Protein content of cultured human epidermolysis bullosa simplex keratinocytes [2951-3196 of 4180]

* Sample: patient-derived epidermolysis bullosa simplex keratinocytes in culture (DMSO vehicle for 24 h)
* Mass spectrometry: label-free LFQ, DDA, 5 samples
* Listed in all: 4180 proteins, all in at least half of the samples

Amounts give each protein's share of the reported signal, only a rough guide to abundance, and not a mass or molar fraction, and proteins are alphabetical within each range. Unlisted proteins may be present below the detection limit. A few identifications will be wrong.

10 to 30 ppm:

| gene name | protein id | protein name |
| --- | --- | --- |
| AAMP | Q13685 | Angio-associated migratory cell protein |
| AASS | Q9UDR5 | Alpha-aminoadipic semialdehyde synthase, mitochondrial |
| ABHD14B | Q96IU4 | Putative protein-lysine deacylase ABHD14B |
| ABRAXAS2 | Q15018 | BRISC complex subunit Abraxas 2 |
| ACAA1 | P09110 | 3-ketoacyl-CoA thiolase, peroxisomal |
| ADAM10 | O14672 | Disintegrin and metalloproteinase domain-containing protein 10 |
| AIDA | Q96BJ3 | Axin interactor, dorsalization-associated protein |
| AKAP8L | Q9ULX6 | A-kinase anchor protein 8-like |
| AKR1C2 | P52895 | Aldo-keto reductase family 1 member C2 |
| AKT2 | P31751 | RAC-beta serine/threonine-protein kinase |
| ALG2 | Q9H553 | Alpha-1,3/1,6-mannosyltransferase ALG2 |
| ANAPC4 | Q9UJX5 | Anaphase-promoting complex subunit 4 |
| ANAPC5 | Q9UJX4 | Anaphase-promoting complex subunit 5 |
| ANKLE2 | Q86XL3 | Ankyrin repeat and LEM domain-containing protein 2 |
| AP1G2 | O75843 | AP-1 complex subunit gamma-like 2 |
| APPL1 | Q9UKG1 | DCC-interacting protein 13-alpha |
| AREG | P15514 | Amphiregulin |
| ARFIP2 | P53365 | Arfaptin-2 |
| ARGLU1 | Q9NWB6 | Arginine and glutamate-rich protein 1 |
| ARHGAP10 | A1A4S6 | Rho GTPase-activating protein 10 |
| ARMC10 | Q8N2F6 | Armadillo repeat-containing protein 10 |
| ASAH1 | Q13510 | Acid ceramidase |
| ASMTL | O95671 | Probable bifunctional dTTP/UTP pyrophosphatase/methyltransferase protein |
| ATP5MJ | P56378 | ATP synthase F(0) complex subunit j, mitochondrial |
| BABAM2 | Q9NXR7 | BRISC and BRCA1-A complex member 2 |
| BAG5 | Q9UL15 | BAG family molecular chaperone regulator 5 |
| BCAM | P50895 | Basal cell adhesion molecule |
| BCAT1 | P54687 | Branched-chain-amino-acid aminotransferase, cytosolic |
| BDH1 | Q02338 | D-beta-hydroxybutyrate dehydrogenase, mitochondrial |
| BID | P55957 | BH3-interacting domain death agonist |
| BPNT2 | Q9NX62 | Golgi-resident adenosine 3',5'-bisphosphate 3'-phosphatase |
| C12orf57 | Q99622 | Protein C10 |
| C19orf53 | Q9UNZ5 | Leydig cell tumor 10 kDa protein homolog |
| C1orf50 | Q9BV19 | Uncharacterized protein C1orf50 |
| CAMK2G | Q13555 | Calcium/calmodulin-dependent protein kinase type II subunit gamma |
| CBX1 | P83916 | Chromobox protein homolog 1 |
| CCNH | P51946 | Cyclin-H |
| CCZ1/CCZ1B | P86791 | Vacuolar fusion protein CCZ1 homolog |
| CD81 | P60033 | CD81 antigen |
| CMC2 | Q9NRP2 | COX assembly mitochondrial protein 2 homolog |
| CMSS1 | Q9BQ75 | Protein CMSS1 |
| COA7 | Q96BR5 | Cytochrome c oxidase assembly factor 7 |
| COMMD1 | Q8N668 | COMM domain-containing protein 1 |
| COMMD3 | Q9UBI1 | COMM domain-containing protein 3 |
| CPT1A | P50416 | Carnitine O-palmitoyltransferase 1, liver isoform |
| CRABP2 | P29373 | Cellular retinoic acid-binding protein 2 |
| CREB1 | P16220 | Cyclic AMP-responsive element-binding protein 1 |
| CRNKL1 | Q9BZJ0 | Crooked neck-like protein 1 |
| CTNNA2 | P26232 | Catenin alpha-2 |
| CUTA | O60888 | Protein CutA |
| CYB5R2 | Q6BCY4 | NADH-cytochrome b5 reductase 2 |
| DAXX | Q9UER7 | Death domain-associated protein 6 |
| DCAF8 | Q5TAQ9 | DDB1- and CUL4-associated factor 8 |
| DCUN1D5 | Q9BTE7 | DCN1-like protein 5 |
| DDRGK1 | Q96HY6 | DDRGK domain-containing protein 1 |
| DDX41 | Q9UJV9 | Probable ATP-dependent RNA helicase DDX41 |
| DDX54 | Q8TDD1 | ATP-dependent RNA helicase DDX54 |
| DHRS7 | Q9Y394 | Dehydrogenase/reductase SDR family member 7 |
| DIP2B | Q9P265 | Disco-interacting protein 2 homolog B |
| DLGAP5 | Q15398 | Disks large-associated protein 5 |
| DNAAF10 | Q96MX6 | Dynein axonemal assembly factor 10 |
| DNAJC19 | Q96DA6 | Mitochondrial import inner membrane translocase subunit TIM14 |
| DNMBP | Q6XZF7 | Dynamin-binding protein |
| DRAP1 | Q14919 | Dr1-associated corepressor |
| EEFSEC | P57772 | Selenocysteine-specific elongation factor |
| EHMT1 | Q9H9B1 | Histone-lysine N-methyltransferase EHMT1 |
| EIF2AK4 | Q9P2K8 | eIF-2-alpha kinase GCN2 |
| EIF4G3 | O43432 | Eukaryotic translation initiation factor 4 gamma 3 |
| ENDOD1 | O94919 | Endonuclease domain-containing 1 protein |
| EXOC5 | O00471 | Exocyst complex component 5 |
| EXOC7 | Q9UPT5 | Exocyst complex component 7 |
| EXOC8 | Q8IYI6 | Exocyst complex component 8 |
| EXOSC7 | Q15024 | Exosome complex component RRP42 |
| FAM83G | A6ND36 | Protein FAM83G |
| FBXL18 | Q96ME1 | F-box/LRR-repeat protein 18 |
| FBXO22 | Q8NEZ5 | F-box only protein 22 |
| FECH | P22830 | Ferrochelatase, mitochondrial |
| FHL3 | Q13643 | Four and a half LIM domains protein 3 |
| FLAD1 | Q8NFF5 | FAD synthase |
| FNTB | P49356 | Protein farnesyltransferase subunit beta |
| FOCAD | Q5VW36 | Focadhesin |
| GABARAPL1/GABARAP | Q9H0R8 | Gamma-aminobutyric acid receptor-associated protein-like 1 |
| GABARAPL2 | P60520 | Gamma-aminobutyric acid receptor-associated protein-like 2 |
| GADD45GIP1 | Q8TAE8 | Large ribosomal subunit protein mL64 |
| GALK1 | P51570 | Galactokinase |
| GCSH | P23434 | Glycine cleavage system H protein, mitochondrial |
| GET4 | Q7L5D6 | Golgi to ER traffic protein 4 homolog |
| GGA1 | Q9UJY5 | ADP-ribosylation factor-binding protein GGA1 |
| GID8 | Q9NWU2 | Glucose-induced degradation protein 8 homolog |
| GMDS | O60547 | GDP-mannose 4,6 dehydratase |
| GTF2E1 | P29083 | General transcription factor IIE subunit 1 |
| GTF2H2C/GTF2H2 | Q6P1K8 | General transcription factor IIH subunit 2-like protein |
| HLA-B | P01889 | HLA class I histocompatibility antigen, B alpha chain |
| HMGCL | P35914 | Hydroxymethylglutaryl-CoA lyase, mitochondrial |
| HTRA1 | Q92743 | Serine protease HTRA1 |
| IAH1 | Q2TAA2 | Isoamyl acetate-hydrolyzing esterase 1 homolog |
| INPP4B | O15327 | Inositol polyphosphate 4-phosphatase type II |
| INTS4 | Q96HW7 | Integrator complex subunit 4 |
| ISG20 | Q96AZ6 | Interferon-stimulated gene 20 kDa protein |
| ISY1 | Q9ULR0 | Pre-mRNA-splicing factor ISY1 homolog |
| KDM3B | Q7LBC6 | Lysine-specific demethylase 3B |
| KDSR | Q06136 | 3-ketodihydrosphingosine reductase |
| KIF3B | O15066 | Kinesin-like protein KIF3B |
| KIZ | Q2M2Z5 | Centrosomal protein kizuna |
| KYAT1 | Q16773 | Kynurenine--oxoglutarate transaminase 1 |
| LANCL2 | Q9NS86 | LanC-like protein 2 |
| LGALSL | Q3ZCW2 | Galectin-related protein |
| LLPH | Q9BRT6 | Protein LLP homolog |
| LRCH3 | Q96II8 | DISP complex protein LRCH3 |
| M6PR | P20645 | Cation-dependent mannose-6-phosphate receptor |
| MAN1B1 | Q9UKM7 | Endoplasmic reticulum mannosyl-oligosaccharide 1,2-alpha-mannosidase |
| MAX | P61244 | Protein max |
| MBD2 | Q9UBB5 | Methyl-CpG-binding domain protein 2 |
| MED23 | Q9ULK4 | Mediator of RNA polymerase II transcription subunit 23 |
| MGST3 | O14880 | Glutathione S-transferase 3, mitochondrial |
| MIPEP | Q99797 | Mitochondrial intermediate peptidase |
| MLEC | Q14165 | Malectin |
| MRPL10 | Q7Z7H8 | Large ribosomal subunit protein uL10m |
| MRPL20 | Q9BYC9 | Large ribosomal subunit protein bL20m |
| MRPL21 | Q7Z2W9 | Large ribosomal subunit protein bL21m |
| MRPL23 | Q16540 | Large ribosomal subunit protein uL23m |
| MRPL27 | Q9P0M9 | Large ribosomal subunit protein bL27m |
| MRPL32 | Q9BYC8 | Large ribosomal subunit protein bL32m |
| MRPL48 | Q96GC5 | Large ribosomal subunit protein mL48 |
| MRPL53 | Q96EL3 | Large ribosomal subunit protein mL53 |
| MRPL58 | Q14197 | Large ribosomal subunit protein mL62 |
| MRPS17 | Q9Y2R5 | Small ribosomal subunit protein uS17m |
| MRPS24 | Q96EL2 | Small ribosomal subunit protein uS3m |
| MRPS26 | Q9BYN8 | Small ribosomal subunit protein mS26 |
| MRRF | Q96E11 | Ribosome-recycling factor, mitochondrial |
| MTMR6 | Q9Y217 | Phosphatidylinositol-3,5-bisphosphate 3-phosphatase MTMR6 |
| NACC1 | Q96RE7 | Nucleus accumbens-associated protein 1 |
| NBAS | A2RRP1 | NBAS subunit of NRZ tethering complex |
| NDUFB4 | O95168 | NADH dehydrogenase [ubiquinone] 1 beta subcomplex subunit 4 |
| NDUFS4 | O43181 | NADH dehydrogenase [ubiquinone] iron-sulfur protein 4, mitochondrial |
| NDUFV2 | P19404 | NADH dehydrogenase [ubiquinone] flavoprotein 2, mitochondrial |
| NELFE | P18615 | Negative elongation factor E |
| NOL10 | Q9BSC4 | Nucleolar protein 10 |
| NSMCE1 | Q8WV22 | Non-structural maintenance of chromosomes element 1 homolog |
| NUBP1 | P53384 | Cytosolic Fe-S cluster assembly factor NUBP1 |
| OAS1 | P00973 | 2'-5'-oligoadenylate synthase 1 |
| OSBPL11 | Q9BXB4 | Oxysterol-binding protein-related protein 11 |
| OSBPL2 | Q9H1P3 | Oxysterol-binding protein-related protein 2 |
| PAK4 | O96013 | Serine/threonine-protein kinase PAK 4 |
| PAM16 | Q9Y3D7 | Mitochondrial import inner membrane translocase subunit TIM16 |
| PARD3 | Q8TEW0 | Partitioning defective 3 homolog |
| PAXX | Q9BUH6 | Protein PAXX |
| PCIF1 | Q9H4Z3 | mRNA (2'-O-methyladenosine-N(6)-)-methyltransferase |
| PDHX | O00330 | Pyruvate dehydrogenase protein X component, mitochondrial |
| PEX14 | O75381 | Peroxisomal membrane protein PEX14 |
| PGM2L1 | Q6PCE3 | Glucose 1,6-bisphosphate synthase |
| PGRMC2 | O15173 | Membrane-associated progesterone receptor component 2 |
| PHLDB1 | Q86UU1 | Pleckstrin homology-like domain family B member 1 |
| PIGT | Q969N2 | GPI-anchor transamidase component PIGT |
| PLD3 | Q8IV08 | 5'-3' exonuclease PLD3 |
| POLD3 | Q15054 | DNA polymerase delta subunit 3 |
| POLR1B | Q9H9Y6 | DNA-directed RNA polymerase I subunit RPA2 |
| POLR1D | P0DPB6 | DNA-directed RNA polymerases I and III subunit RPAC2 |
| POLR2I | P36954 | DNA-directed RNA polymerase II subunit RPB9 |
| PPFIA1 | Q13136 | Liprin-alpha-1 |
| PPHLN1 | Q8NEY8 | Periphilin-1 |
| PPP6R1 | Q9UPN7 | Serine/threonine-protein phosphatase 6 regulatory subunit 1 |
| PRC1 | O43663 | Protein regulator of cytokinesis 1 |
| PRKAB1 | Q9Y478 | 5'-AMP-activated protein kinase subunit beta-1 |
| PROCR | Q9UNN8 | Endothelial protein C receptor |
| PRRC2B | Q5JSZ5 | Protein PRRC2B |
| PSPH | P78330 | Phosphoserine phosphatase |
| PTGS1 | P23219 | Prostaglandin G/H synthase 1 |
| PTMA | P06454 | Prothymosin alpha |
| PVR | P15151 | Poliovirus receptor |
| QRICH1 | Q2TAL8 | Transcriptional regulator QRICH1 |
| RAB11FIP5 | Q9BXF6 | Rab11 family-interacting protein 5 |
| RAB5B | P61020 | Ras-related protein Rab-5B |
| RBBP6 | Q7Z6E9 | E3 ubiquitin-protein ligase RBBP6 |
| RIN1 | Q13671 | Ras and Rab interactor 1 |
| RNF31 | Q96EP0 | E3 ubiquitin-protein ligase RNF31 |
| RPRD1A | Q96P16 | Regulation of nuclear pre-mRNA domain-containing protein 1A |
| RRP7A | Q9Y3A4 | Ribosomal RNA-processing protein 7 homolog A |
| RRP8 | O43159 | Ribosomal RNA-processing protein 8 |
| RWDD1 | Q9H446 | RWD domain-containing protein 1 |
| S100A8 | P05109 | Protein S100-A8 |
| SAP30BP | Q9UHR5 | SAP30-binding protein |
| SARS2 | Q9NP81 | Serine--tRNA ligase, mitochondrial |
| SDHAF2 | Q9NX18 | Succinate dehydrogenase assembly factor 2, mitochondrial |
| SELENOO | Q9BVL4 | Protein adenylyltransferase SelO, mitochondrial |
| SETD7 | Q8WTS6 | Histone-lysine N-methyltransferase SETD7 |
| SH3BGRL | O75368 | Adapter SH3BGRL |
| SIL1 | Q9H173 | Nucleotide exchange factor SIL1 |
| SIN3A | Q96ST3 | Paired amphipathic helix protein Sin3a |
| SIRT5 | Q9NXA8 | NAD-dependent protein deacylase sirtuin-5, mitochondrial |
| SLC25A12 | O75746 | Electrogenic aspartate/glutamate antiporter SLC25A12, mitochondrial |
| SLC27A4 | Q6P1M0 | Long-chain fatty acid transport protein 4 |
| SLC38A2 | Q96QD8 | Sodium-coupled neutral amino acid symporter 2 |
| SLX9 | Q9NSI2 | Ribosome biogenesis protein SLX9 homolog |
| SMG9 | Q9H0W8 | Nonsense-mediated mRNA decay factor SMG9 |
| SMYD5 | Q6GMV2 | Protein-lysine N-trimethyltransferase SMYD5 |
| SNX8 | Q9Y5X2 | Sorting nexin-8 |
| SOAT1 | P35610 | Sterol O-acyltransferase 1 |
| SPR | P35270 | Sepiapterin reductase |
| SPTBN2 | O15020 | Spectrin beta chain, non-erythrocytic 2 |
| SREK1 | Q8WXA9 | Splicing regulatory glutamine/lysine-rich protein 1 |
| STAM2 | O75886 | Signal transducing adapter molecule 2 |
| STX6 | O43752 | Syntaxin-6 |
| STXBP3 | O00186 | Syntaxin-binding protein 3 |
| SUGP2 | Q8IX01 | SURP and G-patch domain-containing protein 2 |
| TACC1 | O75410 | Transforming acidic coiled-coil-containing protein 1 |
| TACSTD2 | P09758 | Tumor-associated calcium signal transducer 2 |
| TBC1D13 | Q9NVG8 | TBC1 domain family member 13 |
| TBC1D4 | O60343 | TBC1 domain family member 4 |
| TBK1 | Q9UHD2 | Serine/threonine-protein kinase TBK1 |
| TCAF1 | Q9Y4C2 | TRPM8 channel-associated factor 1 |
| TCEAL3/TCEAL5/TCEAL6 | Q969E4 | Transcription elongation factor A protein-like 3 |
| TEAD1 | P28347 | Transcriptional enhancer factor TEF-1 |
| TMED1 | Q13445 | Transmembrane emp24 domain-containing protein 1 |
| TMEM214 | Q6NUQ4 | Transmembrane protein 214 |
| TMEM70 | Q9BUB7 | Transmembrane protein 70, mitochondrial |
| TOR1B | O14657 | Torsin-1B |
| TRAPPC4 | Q9Y296 | Trafficking protein particle complex subunit 4 |
| TRAPPC8 | Q9Y2L5 | Trafficking protein particle complex subunit 8 |
| TRIM16 | O95361 | Tripartite motif-containing protein 16 |
| TRIM33 | Q9UPN9 | E3 ubiquitin-protein ligase TRIM33 |
| TTC27 | Q6P3X3 | Tetratricopeptide repeat protein 27 |
| TTK | P33981 | Dual specificity protein kinase TTK |
| TXN2 | Q99757 | Thioredoxin, mitochondrial |
| UBE2G1 | P62253 | Ubiquitin-conjugating enzyme E2 G1 |
| UBE2H | P62256 | Ubiquitin-conjugating enzyme E2 H |
| UBL5 | Q9BZL1 | Ubiquitin-like protein 5 |
| UBQLN2 | Q9UHD9 | Ubiquilin-2 |
| UBR5 | O95071 | E3 ubiquitin-protein ligase UBR5 |
| UGT8 | Q16880 | 2-hydroxyacylsphingosine 1-beta-galactosyltransferase |
| UPF2 | Q9HAU5 | Regulator of nonsense transcripts 2 |
| USP11 | P51784 | Ubiquitin carboxyl-terminal hydrolase 11 |
| VAC14 | Q08AM6 | Protein VAC14 homolog |
| VPS11 | Q9H270 | Vacuolar protein sorting-associated protein 11 homolog |
| VPS13A | Q96RL7 | Intermembrane lipid transfer protein VPS13A |
| VPS37A | Q8NEZ2 | Vacuolar protein sorting-associated protein 37A |
| VPS50 | Q96JG6 | Syndetin |
| WASHC3 | Q9Y3C0 | WASH complex subunit 3 |
| WASL | O00401 | Actin nucleation-promoting factor WASL |
| WDR55 | Q9H6Y2 | WD repeat-containing protein 55 |
| WNK1 | Q9H4A3 | Serine/threonine-protein kinase WNK1 |
| WTAP | Q15007 | Pre-mRNA-splicing regulator WTAP |
| YBX2 | Q9Y2T7 | Y-box-binding protein 2 |
| ZC3H4 | Q9UPT8 | Zinc finger CCCH domain-containing protein 4 |
| ZC3HC1 | Q86WB0 | Zinc finger C3HC-type protein 1 |
| ZNFX1 | Q9P2E3 | NFX1-type zinc finger-containing protein 1 |